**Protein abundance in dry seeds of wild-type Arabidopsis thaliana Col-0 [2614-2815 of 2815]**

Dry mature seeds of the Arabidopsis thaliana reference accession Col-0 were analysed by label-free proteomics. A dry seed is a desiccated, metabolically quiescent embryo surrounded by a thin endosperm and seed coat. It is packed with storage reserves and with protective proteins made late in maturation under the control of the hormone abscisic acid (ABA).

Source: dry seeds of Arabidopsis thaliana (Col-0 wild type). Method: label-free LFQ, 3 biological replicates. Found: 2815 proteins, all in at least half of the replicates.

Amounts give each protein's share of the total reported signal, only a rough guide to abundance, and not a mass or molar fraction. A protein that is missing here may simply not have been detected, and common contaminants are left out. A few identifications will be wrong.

ATP-dependent zinc metalloprotease FTSH 3, mitochondrial (FTSH3): 6.1 ppm, detected in 2 of 3; nodulin/glutamine synthase-like protein (At3g53180): 6 ppm; Sugar transport protein 1 (STP1): 6 ppm, detected in 2 of 3; Non-specific phospholipase C4 (NPC4): 6 ppm, detected in 2 of 3; Protein GID8 homolog (GID8): 5.9 ppm, detected in 2 of 3; Glutaredoxin-like protein (At4g08280): 5.9 ppm; Pre-mRNA-splicing factor SPF27 homolog (MOS4): 5.9 ppm, detected in 2 of 3; Pyridoxal 5'-phosphate synthase subunit PDX1.1 (PDX11): 5.9 ppm, detected in 2 of 3; Cullin-4 (CUL4): 5.9 ppm, detected in 2 of 3.
Uncharacterized protein At1g36050 (At1g36050): 5.9 ppm, detected in 2 of 3; Probable choline kinase 2 (At1g74320): 5.9 ppm, detected in 2 of 3; Protein RETICULATA, chloroplastic (RE): 5.8 ppm, detected in 2 of 3; TIP41-like protein (TIP41L): 5.8 ppm; Ras-related protein RABH1c (RABH1C): 5.8 ppm, detected in 2 of 3; Aspartic proteinase Asp1 (At1g77480): 5.7 ppm, detected in 2 of 3; Dynamin-related protein 3B (DRP3B): 5.7 ppm, detected in 2 of 3; AT5g45020/K21C13_21 (At5g45020): 5.7 ppm, detected in 2 of 3; Pyridoxamine 5'-phosphate oxidase family protein (At2g04690): 5.7 ppm.
Bifunctional inhibitor/plant lipid transfer protein/seed storage helical domain-containing protein (At1g66850): 5.6 ppm, detected in 2 of 3; ATP-dependent 6-phosphofructokinase 5, chloroplastic (PFK5): 5.6 ppm, detected in 2 of 3; Peptidyl serine alpha-galactosyltransferase (SERGT1): 5.6 ppm, detected in 2 of 3; Asparagine--tRNA ligase, chloroplastic/mitochondrial (SYNO): 5.6 ppm; Ferredoxin--NADP reductase, root isozyme 1, chloroplastic (RFNR1): 5.5 ppm, detected in 2 of 3; Probable alpha,alpha-trehalose-phosphate synthase [UDP-forming] 7 (TPS7): 5.5 ppm; TBC1 domain family member 15 (At5g52580): 5.5 ppm, detected in 2 of 3; Pre-mRNA-splicing factor 18 (At1g03140): 5.5 ppm, detected in 2 of 3; At3g55600 (At3g55600): 5.5 ppm, detected in 2 of 3.
Beta carbonic anhydrase 5, chloroplastic (BCA5): 5.5 ppm; 2-oxoglutarate (2OG) and Fe(II)-dependent oxygenase superfamily protein (At5g54000): 5.5 ppm; Cleavage and polyadenylation specificity factor subunit 3-I (CPSF73-I): 5.4 ppm, detected in 2 of 3; (DL)-glycerol-3-phosphatase 2 (GPP2): 5.4 ppm; Eukaryotic translation initiation factor 4B3 (EIF4B3): 5.4 ppm, detected in 2 of 3; RNA-binding protein CP33, chloroplastic (CP33): 5.3 ppm, detected in 2 of 3; 5'-3' exoribonuclease 3 (XRN3): 5.3 ppm, detected in 2 of 3; Alpha/beta-Hydrolases superfamily protein (At3g47590): 5.3 ppm, detected in 2 of 3; Beta-glucosidase 40 (BGLU40): 5.2 ppm.
Pyruvate kinase (At5g63680): 5.2 ppm, detected in 2 of 3; (thale cress) hypothetical protein (At2g36835): 5.2 ppm, detected in 2 of 3; Scarecrow-like protein 5 (SCL5): 5.2 ppm, detected in 2 of 3; Hexokinase-1 (HXK1): 5.2 ppm, detected in 2 of 3; At3g05070 (At3g05070): 5.2 ppm, detected in 2 of 3; Cold shock domain-containing protein 4 (CSP4): 5.2 ppm, detected in 2 of 3; Protein HIGH CHLOROPHYLL FLUORESCENCE PHENOTYPE 244, chloroplastic (HCF244): 5.2 ppm, detected in 2 of 3; Vacuolar protein sorting-associated protein 52 A (VPS52): 5.1 ppm, detected in 2 of 3; Prefoldin subunit 2 (PFD2): 5.1 ppm, detected in 2 of 3.
Protein phosphatase 1 regulatory inhibitor subunit PPP1R7 homolog (At5g19680): 5.1 ppm; 24-methylenesterol C-methyltransferase 3 (SMT3): 5.1 ppm; Ent-kaur-16-ene synthase, chloroplastic (GA2): 5.1 ppm, detected in 2 of 3; Uncharacterized protein At4g14200 (At4g14200): 5.1 ppm; Annexin D6 (ANN6): 5.1 ppm, detected in 2 of 3; UDP-N-acetylglucosamine diphosphorylase 1 (GLCNAC1PUT1/GLCNAC1PUT2): 5.1 ppm; N-carbamoylputrescine amidase (CPA): 5.1 ppm, detected in 2 of 3; TOM1-like protein 5 (TOL5): 5 ppm, detected in 2 of 3; Phosphoglucan phosphatase DSP4, chloroplastic (DSP4): 5 ppm, detected in 2 of 3.
Receptor-like cytoplasmic kinase 1 (CARK1/At2g47060): 5 ppm, detected in 2 of 3; Protein arginine N-methyltransferase 1.1 (PRMT11): 5 ppm, detected in 2 of 3; Cysteine synthase, mitochondrial (OASC): 4.9 ppm, detected in 2 of 3; Single-stranded DNA-binding protein WHY2, mitochondrial (WHY2): 4.9 ppm; glucan endo-1,3-beta-D-glucosidase (At3g07320): 4.9 ppm; Alpha-1,3-mannosyl-glycoprotein 2-beta-N-acetylglucosaminyltransferase (GNTI): 4.9 ppm, detected in 2 of 3; Protein gamma response 1 (GR1): 4.9 ppm, detected in 2 of 3; Protein NRT1/ PTR FAMILY 8.1 (NPF8.1): 4.9 ppm, detected in 2 of 3; Protein CHLOROPLAST J-LIKE DOMAIN 1, chloroplastic (CJD1): 4.8 ppm.
Transcription factor TGA6 (TGA6/TGA2): 4.8 ppm, detected in 2 of 3; Protein groES (At1g23100): 4.8 ppm, detected in 2 of 3; Amino acid permease 1 (AAP1): 4.8 ppm, detected in 2 of 3; Vacuolar protein sorting-associated protein 60.2 (VPS60-2): 4.8 ppm, detected in 2 of 3; embryo defective 2742 (AT3G12670.1): 4.7 ppm; Nucleusenvelope protein (At2g43630): 4.7 ppm; Ribose-phosphate pyrophosphokinase 2, chloroplastic (PRS2/PRS1): 4.6 ppm, detected in 2 of 3; Dehydrogenase/reductase SDR family member FEY (FEY): 4.6 ppm, detected in 2 of 3; Eukaryotic translation initiation factor isoform 4E (EIF(ISO)4E): 4.6 ppm, detected in 2 of 3.
Membrane-anchored ubiquitin-fold protein 3 (MUB3): 4.5 ppm; Large ribosomal subunit protein P2w (RPP2D): 4.5 ppm; UPF0540 protein At1g62060 (At1g62060): 4.5 ppm, detected in 2 of 3; Rhodanese/Cell cycle control phosphatase superfamily protein (At3g59780): 4.5 ppm, detected in 2 of 3; NADPH-dependent alkenal/one oxidoreductase, chloroplastic (AOR): 4.5 ppm; Acid phosphatase (At4g29270): 4.5 ppm, detected in 2 of 3; Uncharacterized protein AT4g11790 (At4g11790): 4.5 ppm, detected in 2 of 3; UDP-glycosyltransferase 87A2 (UGT87A2): 4.5 ppm, detected in 2 of 3; CCR(Cinnamoyl coA:NADP oxidoreductase)-like 2 (At2g33600): 4.4 ppm, detected in 2 of 3.
At3g05625 (At3g05625): 4.4 ppm, detected in 2 of 3; Villin-3 (VLN3): 4.4 ppm, detected in 2 of 3; Zinc finger CCCH domain-containing protein 63 (ZFWD2): 4.4 ppm, detected in 2 of 3; GLABRA2 expression modulator (GEM): 4.4 ppm, detected in 2 of 3; Protein translocase subunit SECA1, chloroplastic (SECA1): 4.3 ppm, detected in 2 of 3; FAD/NAD(P)-binding oxidoreductase family protein (At1g57770): 4.3 ppm, detected in 2 of 3; Photosystem I reaction center subunit V, chloroplastic (PSAG): 4.3 ppm, detected in 2 of 3; Brefeldin A-inhibited guanine nucleotide-exchange protein 3 (BIG3): 4.3 ppm, detected in 2 of 3; (thale cress) hypothetical protein (At1g09150): 4.3 ppm, detected in 2 of 3.
Haloacid dehalogenase-like hydrolase domain-containing protein Sgpp (SGPP): 4.2 ppm, detected in 2 of 3; Phosphoribosylaminoimidazole-succinocarboxamide synthase, chloroplastic (PUR7): 4.2 ppm; At4g13160 (At4g13160): 4.2 ppm, detected in 2 of 3; AT5G17070.2: 4.2 ppm, detected in 2 of 3; Flap endonuclease 1 (FEN1): 4.2 ppm; IAA-amino acid hydrolase ILR1-like 2 (ILL2): 4.1 ppm, detected in 2 of 3; Gamma-glutamyl peptidase 1 (GGP1): 4.1 ppm, detected in 2 of 3; Endoplasmic reticulum transmembrane protein (At1g11905): 4.1 ppm; NDR1/HIN1-like protein 2 (NHL2): 4.1 ppm.
Thioredoxin H4 (TRX4): 4.1 ppm, detected in 2 of 3; Transmembrane emp24 domain-containing protein p24delta7 (At1g14010): 4.1 ppm, detected in 2 of 3; ATP-dependent zinc metalloprotease FTSH 12, chloroplastic (FTSH12): 4 ppm; Pentatricopeptide repeat-containing protein At4g35850, mitochondrial (At4g35850): 4 ppm, detected in 2 of 3; Protein RER1B (RER1B/RER1A): 4 ppm, detected in 2 of 3; FHA domain-containing protein DDL (DDL): 4 ppm, detected in 2 of 3; Ubiquitin receptor RAD23c (RAD23C): 4 ppm, detected in 2 of 3; Transcriptional elongation regulator MINIYO (IYO): 4 ppm, detected in 2 of 3; At1g50570 (At1g50570): 3.9 ppm.
Uncharacterized protein At5g18230 (At5g18230): 3.9 ppm, detected in 2 of 3; AT4G16770 protein (At4g16770): 3.9 ppm; Alpha-amylase 3, chloroplastic (AMY3): 3.9 ppm, detected in 2 of 3; WPP domain-interacting tail-anchored protein 1 (WIT1): 3.9 ppm; Large ribosomal subunit protein mL102 (rPPR5) (At2g37230): 3.9 ppm, detected in 2 of 3; Glutamine synthetase cytosolic isozyme 1-2 (GLN1-2): 3.9 ppm, detected in 2 of 3; Ribosomal RNA-processing protein 43 (At1g60080): 3.9 ppm, detected in 2 of 3; DnaJ protein ERDJ2B (ERDJ2B): 3.8 ppm, detected in 2 of 3; Phytochrome E (PHYE): 3.8 ppm, detected in 2 of 3.
Aspartokinase 1, chloroplastic (AK1): 3.8 ppm, detected in 2 of 3; Uncharacterized protein At1g02080 (At1g02080): 3.8 ppm, detected in 2 of 3; Elongator complex protein 4 (ELP4): 3.8 ppm, detected in 2 of 3; Peptidyl-prolyl cis-trans isomerase FKBP20-1 (FKBP20-1): 3.7 ppm, detected in 2 of 3; At1g16790 (At1g16790): 3.7 ppm, detected in 2 of 3; Endochitinase CHI (CHI): 3.7 ppm, detected in 2 of 3; Regulator of nonsense transcripts UPF2 (UPF2): 3.7 ppm; Ethylene-insensitive protein 2 (EIN2): 3.7 ppm, detected in 2 of 3; Phosphoglucan, water dikinase, chloroplastic (GWD3): 3.7 ppm.
(thale cress) hypothetical protein (At3g62810): 3.7 ppm, detected in 2 of 3; AT3G16230 protein (At3g16230): 3.7 ppm, detected in 2 of 3; tRNA (carboxymethyluridine(34)-5-O)-methyltransferase (TRM9): 3.7 ppm, detected in 2 of 3; Nicotinamidase 1 (NIC1): 3.7 ppm, detected in 2 of 3; Phospholipase SGR2 (SGR2): 3.7 ppm, detected in 2 of 3; Ribosome-recycling factor, chloroplastic (At3g01800): 3.6 ppm; Probable cinnamyl alcohol dehydrogenase 9 (CAD9): 3.6 ppm, detected in 2 of 3; Brefeldin A-inhibited guanine nucleotide-exchange protein 2 (BIG2): 3.6 ppm, detected in 2 of 3; Cytochrome P450 97B3, chloroplastic (CYP97B3): 3.5 ppm, detected in 2 of 3.
Uncharacterized protein At3g48980 (At3g48980): 3.5 ppm, detected in 2 of 3; Uncharacterized protein At5g37130 (At5g37130): 3.5 ppm, detected in 2 of 3; Eukaryotic translation initiation factor 3 subunit J (At5g37475): 3.5 ppm, detected in 2 of 3; (thale cress) hypothetical protein (At5g39590): 3.5 ppm; At5g38890 (At5g38890): 3.5 ppm, detected in 2 of 3; Transducin/WD40-2 Protien (At5g24710): 3.5 ppm, detected in 2 of 3; At5g24260 (At5g24260): 3.4 ppm, detected in 2 of 3; Mannosyl-oligosaccharide 1,2-alpha-mannosidase MNS2 (MNS2): 3.4 ppm, detected in 2 of 3; Phosphatidate cytidylyltransferase 1 (CDS1): 3.4 ppm, detected in 2 of 3.
AT3G61540.1: 3.4 ppm, detected in 2 of 3; Protein BOBBER 1 (BOB1): 3.4 ppm, detected in 2 of 3; Pectin acetylesterase 12 (PAE12): 3.4 ppm, detected in 2 of 3; Protein TIC 214 (TIC214): 3.3 ppm, detected in 2 of 3; Glycylpeptide N-tetradecanoyltransferase 1 (NMT1): 3.3 ppm, detected in 2 of 3; At4g05400 (At4g05400): 3.3 ppm, detected in 2 of 3; Protein ACTIVITY OF BC1 COMPLEX KINASE 7, chloroplastic (ABC1K7): 3.3 ppm, detected in 2 of 3; Protein DUF642 L-GALACTONO-1,4-LACTONE-RESPONSIVE GENE 2 (DGR2/At5g11420): 3.3 ppm, detected in 2 of 3; Violaxanthin de-epoxidase, chloroplastic (VDE1): 3.2 ppm, detected in 2 of 3.
Protein transport protein SEC23 E (SEC23E): 3.1 ppm, detected in 2 of 3; Inositol 3-kinase (At5g58730): 3.1 ppm, detected in 2 of 3; RING-box protein 1a (RBX1A): 3.1 ppm, detected in 2 of 3; SPOC domain / Transcription elongation factor S-II protein (At5g25520): 3.1 ppm, detected in 2 of 3; Probable pre-mRNA-splicing factor ATP-dependent RNA helicase DEAH3 (At2g47250/At3g62310): 3.1 ppm, detected in 2 of 3; Cystathionine beta-lyase, chloroplastic (At3g57050): 3.1 ppm, detected in 2 of 3; HR-like lesion-inducing protein (At3g23180): 3 ppm, detected in 2 of 3; Patellin-4 (PATL4): 3 ppm; Vacuolar protein sorting-associated protein 45 homolog (VPS45): 3 ppm, detected in 2 of 3.
Protein LYK5 (LYK5): 2.9 ppm, detected in 2 of 3; Peptidyl-prolyl cis-trans isomerase FKBP16-4, chloroplastic (FKBP16-4): 2.8 ppm, detected in 2 of 3; Berberine bridge enzyme-like 24 (At5g44380): 2.8 ppm, detected in 2 of 3; Actin-related protein 2 (ARP2): 2.8 ppm, detected in 2 of 3; Uncharacterized protein AT4g11860 (At4g11860): 2.7 ppm, detected in 2 of 3; GPI transamidase component PIG-S-like protein (At3g07180): 2.7 ppm, detected in 2 of 3; ARM repeat superfamily protein (At1g23180): 2.7 ppm, detected in 2 of 3; Trafficking protein particle complex II-specific subunit 120 homolog (TRS120): 2.7 ppm, detected in 2 of 3; Polyadenylate-binding protein-interacting protein 3 (CID3/CID4): 2.6 ppm, detected in 2 of 3.
Replication factor C subunit 1 (RFC1): 2.6 ppm, detected in 2 of 3; GYF domain-containing protein (At1g27430): 2.6 ppm, detected in 2 of 3; Trihelix transcription factor ASIL2 (ASIL2): 2.5 ppm, detected in 2 of 3; NEDD8-activating enzyme E1 regulatory subunit AXR1 (AXR1): 2.5 ppm, detected in 2 of 3; Beta carbonic anhydrase 2, chloroplastic (BCA2): 2.4 ppm, detected in 2 of 3; Mitochondrial import inner membrane translocase subunit TIM23-2 (TIM23-2): 2.4 ppm, detected in 2 of 3; Arabinosyltransferase RRA2 (RRA2): 2.4 ppm, detected in 2 of 3; Uncharacterized protein At5g24690 (At5g24690): 2.4 ppm, detected in 2 of 3; Mannosylglycoprotein endo-beta-mannosidase (EBM): 2.4 ppm, detected in 2 of 3.
CBS domain-containing protein CBSCBSPB2 (CBSCBSPB2): 2.4 ppm, detected in 2 of 3; DUF4408 domain-containing protein (At5g54300): 2.4 ppm, detected in 2 of 3; Protein TPLATE (TPLATE): 2.3 ppm, detected in 2 of 3; COMPASS-like H3K4 histone methylase component WDR5A (WDR5A): 2.3 ppm, detected in 2 of 3; Sucrose synthase 1 (SUS1): 2.3 ppm, detected in 2 of 3; At4g01897 (At4g01897): 2.3 ppm, detected in 2 of 3; HAT transposon superfamily (At3g22220): 2.3 ppm, detected in 2 of 3; 26S proteasome regulatory subunit RPN13 (RPN13): 2.3 ppm, detected in 2 of 3; Putative chloroplast RNA binding protein (At2g35410): 2.2 ppm, detected in 2 of 3.
Aldehyde dehydrogenase family 2 member B7, mitochondrial (ALDH2B7): 2.2 ppm, detected in 2 of 3; AT5G11720.1: 2.2 ppm, detected in 2 of 3; Phosphoribosylamine--glycine ligase, chloroplastic (PUR2): 2.2 ppm, detected in 2 of 3; Alpha,alpha-trehalose-phosphate synthase [UDP-forming] 6 (TPS6): 2.1 ppm, detected in 2 of 3; NDR1/HIN1-like protein 3 (NHL3): 2.1 ppm, detected in 2 of 3; Uncharacterized protein At4g39820 (At4g39820): 2.1 ppm, detected in 2 of 3; Flavonol synthase/flavanone 3-hydroxylase (FLS1): 1.9 ppm, detected in 2 of 3; Calcium-transporting ATPase 10, plasma membrane-type (ACA10): 1.9 ppm, detected in 2 of 3; Thiol-disulfide oxidoreductase LTO1 (LTO1): 1.7 ppm, detected in 2 of 3.
Expressed protein (At2g44870): 1.6 ppm, detected in 2 of 3; Dynamin-like protein ARC5 (ARC5): 1.5 ppm, detected in 2 of 3; Magnesium protoporphyrin IX methyltransferase, chloroplastic (CHLM): 1.4 ppm, detected in 2 of 3; Lysine-specific demethylase JMJ14 (JMJ14): 1.3 ppm, detected in 2 of 3.